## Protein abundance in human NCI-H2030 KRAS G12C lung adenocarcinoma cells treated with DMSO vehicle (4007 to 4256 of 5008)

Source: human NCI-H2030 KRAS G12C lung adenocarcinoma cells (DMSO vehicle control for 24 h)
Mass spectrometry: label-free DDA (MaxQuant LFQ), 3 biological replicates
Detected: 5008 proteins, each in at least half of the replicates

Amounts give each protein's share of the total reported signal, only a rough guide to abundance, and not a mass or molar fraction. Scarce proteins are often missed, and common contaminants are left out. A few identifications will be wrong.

4007. TMEM19 Transmembrane protein 19	21 ppm
4008. ZNG1B/ZNG1A/ZNG1E/… Zinc-regulated GTPase metalloprotein activator 1B	21 ppm
4009. PARVA Alpha-parvin	21 ppm
4010. OSMR Oncostatin-M-specific receptor subunit beta	21 ppm
4011. TBC1D2B TBC1 domain family member 2B	21 ppm
4012. DMAP1 DNA methyltransferase 1-associated protein 1	21 ppm
4013. GTF3C3 General transcription factor 3C polypeptide 3	21 ppm
4014. PISD Phosphatidylserine decarboxylase proenzyme, mitochondrial	21 ppm
4015. ITPRID2 Protein ITPRID2	20 ppm
4016. JAK1 Tyrosine-protein kinase JAK1	20 ppm
4017. RNF214 RING finger protein 214	20 ppm
4018. RFFL E3 ubiquitin-protein ligase rififylin	20 ppm
4019. ARSA Arylsulfatase A	20 ppm
4020. HLA-C HLA class I histocompatibility antigen, C alpha chain	20 ppm
4021. NFYC Nuclear transcription factor Y subunit gamma	20 ppm
4022. FIBP Acidic fibroblast growth factor intracellular-binding protein	20 ppm
4023. TCF25 Ribosome quality control complex subunit TCF25	20 ppm
4024. TRAPPC4 Trafficking protein particle complex subunit 4	20 ppm
4025. SHKBP1 SH3KBP1-binding protein 1	20 ppm
4026. RBM34 RNA-binding protein 34	20 ppm
4027. GTPBP3 5-taurinomethyluridine-[tRNA] synthase subunit GTPB3, mitochondrial	20 ppm
4028. ARNT Aryl hydrocarbon receptor nuclear translocator	20 ppm
4029. TMEM132A Transmembrane protein 132A	20 ppm
4030. CHURC1 Protein Churchill	20 ppm
4031. ARMC9 LisH domain-containing protein ARMC9	20 ppm
4032. STX10 Syntaxin-10	20 ppm
4033. BNIP3 BCL2/adenovirus E1B 19 kDa protein-interacting protein 3	20 ppm
4034. POLA2 DNA polymerase alpha subunit B	20 ppm
4035. RNASET2 Ribonuclease T2	20 ppm
4036. TRAFD1 TRAF-type zinc finger domain-containing protein 1	20 ppm
4037. TBC1D9B TBC1 domain family member 9B	20 ppm
4038. LENG8 Leukocyte receptor cluster member 8	20 ppm
4039. LRSAM1 E3 ubiquitin-protein ligase LRSAM1	20 ppm
4040. BLOC1S1 Biogenesis of lysosome-related organelles complex 1 subunit 1	20 ppm
4041. ATPAF2 ATP synthase mitochondrial F1 complex assembly factor 2	20 ppm
4042. SOWAHC Ankyrin repeat domain-containing protein SOWAHC	20 ppm
4043. POLD3 DNA polymerase delta subunit 3	20 ppm
4044. TAF2 Transcription initiation factor TFIID subunit 2	20 ppm
4045. XYLB Xylulose kinase	20 ppm
4046. SPAG7 Sperm-associated antigen 7	20 ppm
4047. BCKDHA 2-oxoisovalerate dehydrogenase subunit alpha, mitochondrial	20 ppm
4048. TAF6L TAF6-like RNA polymerase II p300/CBP-associated factor-associated factor 65 kDa subunit 6L	20 ppm
4049. ANAPC5 Anaphase-promoting complex subunit 5	20 ppm
4050. DYRK1A Dual specificity tyrosine-phosphorylation-regulated kinase 1A	20 ppm
4051. RPP25 Ribonuclease P protein subunit p25	20 ppm
4052. NF2 Merlin	20 ppm
4053. APIP Methylthioribulose-1-phosphate dehydratase	20 ppm
4054. GNB4 Guanine nucleotide-binding protein subunit beta-4	20 ppm
4055. RBM15B Putative RNA-binding protein 15B	20 ppm
4056. CNOT7 CCR4-NOT transcription complex subunit 7	20 ppm
4057. MMS22L Protein MMS22-like	20 ppm
4058. SCML2 Sex comb on midleg-like protein 2	20 ppm
4059. SYF2 Pre-mRNA-splicing factor SYF2	20 ppm
4060. LMO7 LIM domain only protein 7	20 ppm
4061. FTSJ1 tRNA (cytidine(32)/guanosine(34)-2'-O)-methyltransferase	20 ppm
4062. XRN1 5'-3' exoribonuclease 1	20 ppm
4063. ALDH6A1 Methylmalonate-semialdehyde/malonate-semialdehyde dehydrogenase [acylating], mitochondrial	20 ppm
4064. WDR48 WD repeat-containing protein 48	20 ppm
4065. QTRT1 Queuine tRNA-ribosyltransferase catalytic subunit 1	20 ppm
4066. RASAL2 Ras GTPase-activating protein nGAP	20 ppm
4067. KIAA2013 Uncharacterized protein KIAA2013	20 ppm
4068. POMGNT2 Protein O-linked-mannose beta-1,4-N-acetylglucosaminyltransferase 2	20 ppm
4069. PCM1 Pericentriolar material 1 protein	20 ppm
4070. PLBD2 Putative phospholipase B-like 2	20 ppm
4071. MYO1D Unconventional myosin-Id	20 ppm
4072. RICTOR Rapamycin-insensitive companion of mTOR	20 ppm
4073. NT5C 5'(3')-deoxyribonucleotidase, cytosolic type	20 ppm
4074. ARMC10 Armadillo repeat-containing protein 10	20 ppm
4075. TTL Tubulin--tyrosine ligase	20 ppm
4076. ACTR8 Actin-related protein 8	20 ppm
4077. SCFD2 Sec1 family domain-containing protein 2	20 ppm
4078. OSTF1 Osteoclast-stimulating factor 1	20 ppm
4079. WDR70 WD repeat-containing protein 70	20 ppm
4080. MBD1 Methyl-CpG-binding domain protein 1	20 ppm
4081. PATJ InaD-like protein	20 ppm
4082. INTS12 Integrator complex subunit 12	20 ppm
4083. MBD2 Methyl-CpG-binding domain protein 2	19 ppm
4084. KRAS GTPase KRas	19 ppm
4085. RWDD1 RWD domain-containing protein 1	19 ppm
4086. NUBP1 Cytosolic Fe-S cluster assembly factor NUBP1	19 ppm
4087. BLTP3B Bridge-like lipid transfer protein family member 3B	19 ppm
4088. CCDC12 Coiled-coil domain-containing protein 12	19 ppm
4089. COG7 Conserved oligomeric Golgi complex subunit 7	19 ppm
4090. CEBPB CCAAT/enhancer-binding protein beta	19 ppm
4091. ORC5 Origin recognition complex subunit 5	19 ppm
4092. TOR4A Torsin-4A	19 ppm
4093. POLR3B DNA-directed RNA polymerase III subunit RPC2	19 ppm
4094. GSE1 Genetic suppressor element 1	19 ppm
4095. PEX5 Peroxisomal targeting signal 1 receptor	19 ppm
4096. LLGL1 Lethal(2) giant larvae protein homolog 1	19 ppm
4097. ARSB Arylsulfatase B	19 ppm
4098. DNAJB2 DnaJ homolog subfamily B member 2	19 ppm
4099. SMPD2 Sphingomyelin phosphodiesterase 2	19 ppm
4100. HPF1 Histone PARylation factor 1	19 ppm
4101. GOLM2 Protein GOLM2	19 ppm
4102. POU2F1/POU2F2/POU2F3 POU domain, class 2, transcription factor 1	19 ppm
4103. ABCC1 Multidrug resistance-associated protein 1	19 ppm
4104. EPM2AIP1 EPM2A-interacting protein 1	19 ppm
4105. SPP1 Osteopontin	19 ppm
4106. MMAB Corrinoid adenosyltransferase MMAB	19 ppm
4107. MTMR1 Phosphatidylinositol-3-phosphate phosphatase MTMR1	19 ppm
4108. CLMN Calmin	19 ppm
4109. RNASEH2C Ribonuclease H2 subunit C	19 ppm
4110. PPP1R21 Protein phosphatase 1 regulatory subunit 21	19 ppm
4111. NIPBL Nipped-B-like protein	19 ppm
4112. CBR4 3-oxoacyl-[acyl-carrier-protein] reductase	19 ppm
4113. CNOT3 CCR4-NOT transcription complex subunit 3	19 ppm
4114. LONP2 Lon protease homolog 2, peroxisomal	19 ppm
4115. KIN DNA/RNA-binding protein KIN17	19 ppm
4116. VPS13C Intermembrane lipid transfer protein VPS13C	19 ppm
4117. ANTXR1 Anthrax toxin receptor 1	19 ppm
4118. GOLPH3L Golgi phosphoprotein 3-like	19 ppm
4119. NMT2 Glycylpeptide N-tetradecanoyltransferase 2	19 ppm
4120. ASH2L Set1/Ash2 histone methyltransferase complex subunit ASH2	19 ppm
4121. NGLY1 Peptide-N(4)-(N-acetyl-beta-glucosaminyl)asparagine amidase	19 ppm
4122. INTS11 Integrator complex subunit 11	19 ppm
4123. ZNF384 Zinc finger protein 384	19 ppm
4124. PYGO2 Pygopus homolog 2	19 ppm
4125. MOCS2 Molybdopterin synthase catalytic subunit	19 ppm
4126. TP53 Cellular tumor antigen p53	19 ppm
4127. MRPL50 Large ribosomal subunit protein mL50	19 ppm
4128. ARID1A AT-rich interactive domain-containing protein 1A	19 ppm
4129. TYSND1 Peroxisomal leader peptide-processing protease	19 ppm
4130. FUCA2 Plasma alpha-L-fucosidase	19 ppm
4131. SHOC2 Leucine-rich repeat protein SHOC-2	19 ppm
4132. PRKD1 Serine/threonine-protein kinase D1	19 ppm
4133. PTK7 Inactive tyrosine-protein kinase 7	19 ppm
4134. PRPF38B Pre-mRNA-splicing factor 38B	19 ppm
4135. PRIM2 DNA primase large subunit	19 ppm
4136. ZNF830 Zinc finger protein 830	19 ppm
4137. AAMDC Mth938 domain-containing protein	19 ppm
4138. TEAD1 Transcriptional enhancer factor TEF-1	19 ppm
4139. RAB12 Ras-related protein Rab-12	19 ppm
4140. FERMT1 Fermitin family homolog 1	19 ppm
4141. SLC16A7 Monocarboxylate transporter 2	19 ppm
4142. NIBAN1 Protein Niban 1	19 ppm
4143. SLC27A4 Long-chain fatty acid transport protein 4	19 ppm
4144. WRAP53 Telomerase Cajal body protein 1	19 ppm
4145. RSRC2 Arginine/serine-rich coiled-coil protein 2	19 ppm
4146. INTS2 Integrator complex subunit 2	19 ppm
4147. NBAS NBAS subunit of NRZ tethering complex	19 ppm
4148. FUT8 Alpha-(1,6)-fucosyltransferase	19 ppm
4149. MRTFB Myocardin-related transcription factor B	19 ppm
4150. RAB3B Ras-related protein Rab-3B	19 ppm
4151. RGS10 Regulator of G-protein signaling 10	19 ppm
4152. CERT1 Ceramide transfer protein	19 ppm
4153. IRF3 Interferon regulatory factor 3	19 ppm
4154. TOM1L2 TOM1-like protein 2	19 ppm
4155. FNDC3A Fibronectin type-III domain-containing protein 3A	18 ppm
4156. ISG20 Interferon-stimulated gene 20 kDa protein	18 ppm
4157. PIK3R4 Phosphoinositide 3-kinase regulatory subunit 4	18 ppm
4158. ABCC3 ATP-binding cassette sub-family C member 3	18 ppm
4159. ZC3H13 Zinc finger CCCH domain-containing protein 13	18 ppm
4160. HIRIP3 HIRA-interacting protein 3	18 ppm
4161. TRUB1 Pseudouridylate synthase TRUB1	18 ppm
4162. ZNHIT6 Box C/D snoRNA protein 1	18 ppm
4163. TRABD TraB domain-containing protein	18 ppm
4164. WNK1 Serine/threonine-protein kinase WNK1	18 ppm
4165. OSBPL2 Oxysterol-binding protein-related protein 2	18 ppm
4166. DPM3 Dolichol-phosphate mannosyltransferase subunit 3	18 ppm
4167. FEZ2 Fasciculation and elongation protein zeta-2	18 ppm
4168. WDR59 GATOR2 complex protein WDR59	18 ppm
4169. NARS2 Asparaginyl-tRNA synthetase	18 ppm
4170. HOMER3 Homer protein homolog 3	18 ppm
4171. AEBP2 Zinc finger protein AEBP2	18 ppm
4172. LAMA5 Laminin subunit alpha-5	18 ppm
4173. SERINC3 Serine incorporator 3	18 ppm
4174. KATNA1 Katanin p60 ATPase-containing subunit A1	18 ppm
4175. TIMM8B Mitochondrial import inner membrane translocase subunit Tim8 B	18 ppm
4176. DENND10 DENN domain-containing protein 10	18 ppm
4177. INTS6 Integrator complex subunit 6	18 ppm
4178. NFATC2IP NFATC2-interacting protein	18 ppm
4179. RSF1 Remodeling and spacing factor 1	18 ppm
4180. PEX13 Peroxisomal membrane protein PEX13	18 ppm
4181. CKAP2 Cytoskeleton-associated protein 2	18 ppm
4182. COG3 Conserved oligomeric Golgi complex subunit 3	18 ppm
4183. SIRT5 NAD-dependent protein deacylase sirtuin-5, mitochondrial	18 ppm
4184. KIF20A Kinesin-like protein KIF20A	18 ppm
4185. IRAK1 Interleukin-1 receptor-associated kinase 1	18 ppm
4186. AXL Tyrosine-protein kinase receptor UFO	18 ppm
4187. DHX37 Probable ATP-dependent RNA helicase DHX37	18 ppm
4188. NCBP3 Nuclear cap-binding protein subunit 3	18 ppm
4189. USP11 Ubiquitin carboxyl-terminal hydrolase 11	18 ppm
4190. TOR3A Torsin-3A	18 ppm
4191. CC2D1A Coiled-coil and C2 domain-containing protein 1A	18 ppm
4192. SEMA4B Semaphorin-4B	18 ppm
4193. LRPAP1 Alpha-2-macroglobulin receptor-associated protein	18 ppm
4194. ARHGEF16 Rho guanine nucleotide exchange factor 16	18 ppm
4195. SERPINE2 Glia-derived nexin	18 ppm
4196. CCDC97 Coiled-coil domain-containing protein 97	18 ppm
4197. PGGT1B Geranylgeranyl transferase type-1 subunit beta	18 ppm
4198. NDRG2 Protein NDRG2	18 ppm
4199. ARRB1 Beta-arrestin-1	18 ppm
4200. TANC1 Protein TANC1	18 ppm
4201. ARHGEF11 Rho guanine nucleotide exchange factor 11	18 ppm
4202. BCL9L B-cell CLL/lymphoma 9-like protein	18 ppm
4203. FKBP7 Peptidyl-prolyl cis-trans isomerase FKBP7	18 ppm
4204. FRYL Protein furry homolog-like	18 ppm
4205. DUS3L tRNA-dihydrouridine(47) synthase [NAD(P)(+)]-like	18 ppm
4206. NDUFAF2 NADH dehydrogenase [ubiquinone] 1 alpha subcomplex assembly factor 2	18 ppm
4207. CNNM4 Metal transporter CNNM4	18 ppm
4208. DCTN5 Dynactin subunit 5	18 ppm
4209. UQCC2 Ubiquinol-cytochrome c reductase complex assembly factor 2	18 ppm
4210. HOOK3 Protein Hook homolog 3	18 ppm
4211. NELFCD Negative elongation factor C/D	18 ppm
4212. MRC2 C-type mannose receptor 2	18 ppm
4213. TIMP1 Metalloproteinase inhibitor 1	18 ppm
4214. SNIP1 Smad nuclear-interacting protein 1	18 ppm
4215. MPHOSPH8 M-phase phosphoprotein 8	18 ppm
4216. MASTL Serine/threonine-protein kinase greatwall	18 ppm
4217. TAOK3 Serine/threonine-protein kinase TAO3	18 ppm
4218. DGUOK Deoxyguanosine kinase, mitochondrial	18 ppm
4219. GGCX Vitamin K-dependent gamma-carboxylase	18 ppm
4220. HLCS Biotin--protein ligase	18 ppm
4221. CHD1 Chromodomain-helicase-DNA-binding protein 1	18 ppm
4222. RIPK2 Receptor-interacting serine/threonine-protein kinase 2	18 ppm
4223. DUSP12 Dual specificity protein phosphatase 12	18 ppm
4224. PKP2 Plakophilin-2	18 ppm
4225. ABLIM1 Actin-binding LIM protein 1	18 ppm
4226. STK24 Serine/threonine-protein kinase 24	18 ppm
4227. TAF6 Transcription initiation factor TFIID subunit 6	18 ppm
4228. BCAR3 Breast cancer anti-estrogen resistance protein 3	18 ppm
4229. CBX4 E3 SUMO-protein ligase CBX4	18 ppm
4230. MT-ND2 NADH-ubiquinone oxidoreductase chain 2	17 ppm
4231. NISCH Nischarin	17 ppm
4232. FNBP1 Formin-binding protein 1	17 ppm
4233. MED24 Mediator of RNA polymerase II transcription subunit 24	17 ppm
4234. MORC3 MORC family CW-type zinc finger protein 3	17 ppm
4235. DNAJC21 DnaJ homolog subfamily C member 21	17 ppm
4236. ATP9A Probable phospholipid-transporting ATPase IIA	17 ppm
4237. LSG1 Large subunit GTPase 1 homolog	17 ppm
4238. RAB11FIP1 Rab11 family-interacting protein 1	17 ppm
4239. STOM Stomatin	17 ppm
4240. CACTIN Splicing factor Cactin	17 ppm
4241. MED14 Mediator of RNA polymerase II transcription subunit 14	17 ppm
4242. CDC16 Cell division cycle protein 16 homolog	17 ppm
4243. TMEM201 Transmembrane protein 201	17 ppm
4244. UBR1 E3 ubiquitin-protein ligase UBR1	17 ppm
4245. FAM111A Serine protease FAM111A	17 ppm
4246. TACC2 Transforming acidic coiled-coil-containing protein 2	17 ppm
4247. RHBDD2 Rhomboid domain-containing protein 2	17 ppm
4248. BCAM Basal cell adhesion molecule	17 ppm
4249. CTDSPL2 CTD small phosphatase-like protein 2	17 ppm
4250. CKB Creatine kinase B-type	17 ppm
4251. ZFYVE1 Zinc finger FYVE domain-containing protein 1	17 ppm
4252. MFSD10 Major facilitator superfamily domain-containing protein 10	17 ppm
4253. GATB Glutamyl-tRNA(Gln) amidotransferase subunit B, mitochondrial	17 ppm
4254. MALSU1 Mitochondrial assembly of ribosomal large subunit protein 1	17 ppm
4255. CAMK1 Calcium/calmodulin-dependent protein kinase type 1	17 ppm
4256. DHX40 Probable ATP-dependent RNA helicase DHX40	17 ppm